**Dihydropyrimidinase-related protein 2 (dpysl2b), Danio rerio [A0A8M2B1U6]**

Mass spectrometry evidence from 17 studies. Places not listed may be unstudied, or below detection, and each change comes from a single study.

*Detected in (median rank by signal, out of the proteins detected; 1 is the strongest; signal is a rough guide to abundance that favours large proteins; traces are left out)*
telencephalon; no. 41 of 700 (1 study)
medulla oblongata; no. 56 of 580 (1 study)
tectum and habenula; no. 70 of 720 (1 study)
PAC2 cells; no. 290 of 6400 (1 study)
larva; no. 270 of 3700 (2 studies)
heart atrium; no. 170 of 830 (1 study)
atrium; no. 680 of 5300 (1 study)
eye; no. 580 of 2700 (1 study)
embryo; no. 480 of 1500 (3 studies, 140 to 900)
ventricle; no. 880 of 5000 (1 study)
larval trunk; no. 970 of 5700 (1 study)
endothelial cells; no. 950 of 2000 (1 study)
sperm; no. 1800 of 4700 (1 study)
liver; no. 2700 of 5200 (1 study)

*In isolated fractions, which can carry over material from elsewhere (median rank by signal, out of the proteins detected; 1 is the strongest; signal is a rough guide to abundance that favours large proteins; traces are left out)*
brain, myelin; no. 100 of 480 (1 study)
lens, cortex; no. 360 of 1600 (1 study)
skeletal muscle, mitochondria; no. 320 of 1100 (1 study)

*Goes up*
ttnaΔ9/Δ9 vs wild type [atria of adult zebrafish hearts]: 1.8-fold (n=3)